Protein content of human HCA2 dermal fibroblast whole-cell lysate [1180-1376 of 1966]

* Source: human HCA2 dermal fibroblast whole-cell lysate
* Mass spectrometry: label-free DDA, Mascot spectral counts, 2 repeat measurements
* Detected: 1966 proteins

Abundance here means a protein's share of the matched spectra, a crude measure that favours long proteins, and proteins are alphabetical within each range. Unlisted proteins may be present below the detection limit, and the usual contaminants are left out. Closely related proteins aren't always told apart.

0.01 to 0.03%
Gene name	Name
ABI1	Abl interactor 1
ACBD3	Golgi resident protein GCP60
ACSL3	Fatty acid CoA ligase Acsl3
ADSS2	Adenylosuccinate synthetase isozyme 2
AIMP2	Aminoacyl tRNA synthase complex-interacting multifunctional protein 2
ALDH1B1	Aldehyde dehydrogenase X, mitochondrial
AP2M1	AP-2 complex subunit mu
AP3B1	AP-3 complex subunit beta-1
AP3D1	AP-3 complex subunit delta-1
API5	Apoptosis inhibitor 5
APMAP	Adipocyte plasma membrane-associated protein
ARFGAP2	ADP-ribosylation factor GTPase-activating protein 2
ARPC5L	Actin-related protein 2/3 complex subunit 5-like protein
ASPSCR1	Tether containing UBX domain for GLUT4
ATOX1	Copper transport protein ATOX1
ATP5F1D	ATP synthase F(1) complex subunit delta, mitochondrial
ATP6V0D1	V-type proton ATPase subunit d 1
ATP6V1F	V-type proton ATPase subunit F
BLVRA	Biliverdin reductase A
BTF3L4	Transcription factor BTF3 homolog 4
BUD31	Protein BUD31 homolog
C1orf198	Uncharacterized protein C1orf198
CCDC25	Coiled-coil domain-containing protein 25
CD81	CD81 antigen
CDC42BPB	Serine/threonine-protein kinase MRCK beta
CDC42EP2	Cdc42 effector protein 2
CDC42EP4	Cdc42 effector protein 4
CDH13	Cadherin-13
CHTOP	Chromatin target of PRMT1 protein
CIAO2B	Cytosolic iron-sulfur assembly component 2B
CLIP2	CAP-Gly domain-containing linker protein 2
CNPY3	Protein canopy homolog 3
COMMD1	COMM domain-containing protein 1
COMMD8	COMM domain-containing protein 8
COPS2	COP9 signalosome complex subunit 2
COPS5	COP9 signalosome complex subunit 5
COX5B	Cytochrome c oxidase subunit 5B, mitochondrial
COX7A2	Cytochrome c oxidase subunit 7A2, mitochondrial
CPSF6	Cleavage and polyadenylation specificity factor subunit 6
CTSC	Dipeptidyl peptidase 1
CTSL	Procathepsin L
CTTNBP2NL	CTTNBP2 N-terminal-like protein
CYRIB	CYFIP-related Rac1 interactor B
CZIB	CXXC motif containing zinc binding protein
DCN	Decorin
DCTN4	Dynactin subunit 4
DDOST	Dolichyl-diphosphooligosaccharide--protein glycosyltransferase 48 kDa subunit
DDT	D-dopachrome decarboxylase
DIAPH1	Protein diaphanous homolog 1
DNAJC13	DnaJ homolog subfamily C member 13
DR1	Protein Dr1
DYNLL1	Dynein light chain 1, cytoplasmic
DYNLRB1/DYNLRB2	Dynein light chain roadblock-type 1
ECPAS	Proteasome adapter and scaffold protein ECM29
EDC4	Enhancer of mRNA-decapping protein 4
EIF2AK2	Interferon-induced, double-stranded RNA-activated protein kinase
EIF3K	Eukaryotic translation initiation factor 3 subunit K
EIF4A2	Eukaryotic initiation factor 4A-II
EIF5	Eukaryotic translation initiation factor 5
ELOC	Elongin-C
ENPP1	Ectonucleotide pyrophosphatase/phosphodiesterase family member 1
FARSB	Phenylalanine--tRNA ligase beta subunit
FKBP9	Peptidyl-prolyl cis-trans isomerase FKBP9
FLYWCH2	FLYWCH family member 2
FTSJ3	pre-rRNA 2'-O-ribose RNA methyltransferase FTSJ3
GATAD2A/GATAD2B	Transcriptional repressor p66-alpha
GBA	Lysosomal acid glucosylceramidase
GLG1	Golgi apparatus protein 1
GNAS	Guanine nucleotide-binding protein G(s) subunit alpha isoforms XLas
GPS1	COP9 signalosome complex subunit 1
GREM1	Gremlin-1
HMGB2	High mobility group protein B2
HNRNPA0	Heterogeneous nuclear ribonucleoprotein A0
HOMER3	Homer protein homolog 3
HOOK3	Protein Hook homolog 3
HSPA2	Heat shock-related 70 kDa protein 2
IAH1	Isoamyl acetate-hydrolyzing esterase 1 homolog
IARS1	Isoleucine--tRNA ligase, cytoplasmic
ICAM1	Intercellular adhesion molecule 1
IDH3A	Isocitrate dehydrogenase [NAD] subunit alpha, mitochondrial
IFI16	Gamma-interferon-inducible protein 16
IGFBP4	Insulin-like growth factor-binding protein 4
IK	Protein Red
IKBKG	NF-kappa-B essential modulator
ILK	Scaffold protein ILK
KARS1	Lysine--tRNA ligase
KPNA4	Importin subunit alpha-3
KRT19	Keratin, type I cytoskeletal 19
LETM1	Mitochondrial proton/calcium exchanger protein
LMAN2	Vesicular integral-membrane protein VIP36
LSM14A	Protein LSM14 homolog A
LSM2	U6 snRNA-associated Sm-like protein LSm2
LSM8	U6 snRNA-associated Sm-like protein LSm8
LUC7L3	Luc7-like protein 3
MAN2B1	Lysosomal alpha-mannosidase
MAP2K1	Dual specificity mitogen-activated protein kinase kinase 1
MAP2K2	Dual specificity mitogen-activated protein kinase kinase 2
MCFD2	Multiple coagulation factor deficiency protein 2
MIEN1	Migration and invasion enhancer 1
MRPL40	Large ribosomal subunit protein mL40
MTFR1L	Mitochondrial fission regulator 1-like
NAP1L4	Nucleosome assembly protein 1-like 4
NCOA7	Nuclear receptor coactivator 7
NDUFA2	NADH dehydrogenase [ubiquinone] 1 alpha subcomplex subunit 2
NDUFS4	NADH dehydrogenase [ubiquinone] iron-sulfur protein 4, mitochondrial
NEDD8	Ubiquitin-like protein NEDD8
NMNAT1	Nicotinamide/nicotinic acid mononucleotide adenylyltransferase 1
NMT1	Glycylpeptide N-tetradecanoyltransferase 1
NRBP1	Nuclear receptor-binding protein
NSUN2	RNA cytosine C(5)-methyltransferase NSUN2
NUDT21	Cleavage and polyadenylation specificity factor subunit 5
NUP153	Nuclear pore complex protein Nup153
OCIAD1	OCIA domain-containing protein 1
OSBP	Oxysterol-binding protein 1
PAPSS1	Bifunctional 3'-phosphoadenosine 5'-phosphosulfate synthase 1
PAPSS2	Bifunctional 3'-phosphoadenosine 5'-phosphosulfate synthase 2
PARP1	Poly [ADP-ribose] polymerase 1
PDLIM2	PDZ and LIM domain protein 2
PEF1	Peflin
PFKL	ATP-dependent 6-phosphofructokinase, liver type
PID1	PTB-containing, cubilin and LRP1-interacting protein
PITPNA	Phosphatidylinositol transfer protein alpha isoform
PLCB3	1-phosphatidylinositol 4,5-bisphosphate phosphodiesterase beta-3
PLPBP	Pyridoxal phosphate homeostasis protein
PLS1	Plastin-1
PMPCB	Mitochondrial-processing peptidase subunit beta
POGLUT3	Protein O-glucosyltransferase 3
PPP1R18	Phostensin
PPP2R2A	Serine/threonine-protein phosphatase 2A 55 kDa regulatory subunit B alpha isoform
PRRC2C	Protein PRRC2C
PSD3	PH and SEC7 domain-containing protein 3
PSMB2	Proteasome subunit beta type-2
PSMB3	Proteasome subunit beta type-3
PSMB4	Proteasome subunit beta type-4
PSMD7	26S proteasome non-ATPase regulatory subunit 7
PTGR1	Prostaglandin reductase 1
RAB11A/RAB11B	Ras-related protein Rab-11A
RAB11B	Ras-related protein Rab-11B
RAB14	Ras-related protein Rab-14
RAP1B	Ras-related protein Rap-1b
RAP1GDS1	Rap1 GTPase-GDP dissociation stimulator 1
RBBP4	Histone-binding protein RBBP4
RBM42	RNA-binding protein 42
RCN2	Reticulocalbin-2
ROCK2	Rho-associated protein kinase 2
RPA1	Replication protein A 70 kDa DNA-binding subunit
RPL18	Large ribosomal subunit protein eL18
RPL18A	Large ribosomal subunit protein eL20
RPL24	Large ribosomal subunit protein eL24
RPL36A/RPL36AL	Large ribosomal subunit protein eL42
RPS26	Small ribosomal subunit protein eS26
RRAS2	Ras-related protein R-Ras2
RTF2	Replication termination factor 2
RUFY1	RUN and FYVE domain-containing protein 1
SCFD1	Sec1 family domain-containing protein 1
SDF2	Stromal cell-derived factor 2
SEC23IP	SEC23-interacting protein
SLC25A24	Mitochondrial adenyl nucleotide antiporter SLC25A24
SNAP23	Synaptosomal-associated protein 23
SNRPB/SNRPN	Small nuclear ribonucleoprotein-associated proteins B and B'
SNX5	Sorting nexin-5
SNX9	Sorting nexin-9
SORBS3	Vinexin
SRRM1	Serine/arginine repetitive matrix protein 1
SSR1	Translocon-associated protein subunit alpha
SSR4	Translocon-associated protein subunit delta
STAT3	Signal transducer and activator of transcription 3
STRBP	Spermatid perinuclear RNA-binding protein
SYNC	Syncoilin
THYN1	Thymocyte nuclear protein 1
TMED10	Transmembrane emp24 domain-containing protein 10
TOMM34	Mitochondrial import receptor subunit TOM34
TOMM40	Mitochondrial import receptor subunit TOM40 homolog
TOMM70	Mitochondrial import receptor subunit TOM70
TPP1	Tripeptidyl-peptidase 1
TPP2	Tripeptidyl-peptidase 2
TRAP1	Heat shock protein 75 kDa, mitochondrial
TRIM21	E3 ubiquitin-protein ligase TRIM21
TRIP10	Cdc42-interacting protein 4
TUBA4A	Tubulin alpha-4A chain
TUBB3	Tubulin beta-3 chain
UBA2	SUMO-activating enzyme subunit 2
UBA6	Ubiquitin-like modifier-activating enzyme 6
UBE2K	Ubiquitin-conjugating enzyme E2 K
UBE2M	NEDD8-conjugating enzyme Ubc12
UBR4	E3 ubiquitin-protein ligase UBR4
UBXN1	UBX domain-containing protein 1
UBXN6	UBX domain-containing protein 6
USP7	Ubiquitin carboxyl-terminal hydrolase 7
VAC14	Protein VAC14 homolog
VPS26A	Vacuolar protein sorting-associated protein 26A
VPS28	Vacuolar protein sorting-associated protein 28 homolog
WASHC4	WASH complex subunit 4
WASL	Actin nucleation-promoting factor WASL
WDR77	Methylosome protein WDR77
YLPM1	YLP motif-containing protein 1
ZMPSTE24	CAAX prenyl protease 1 homolog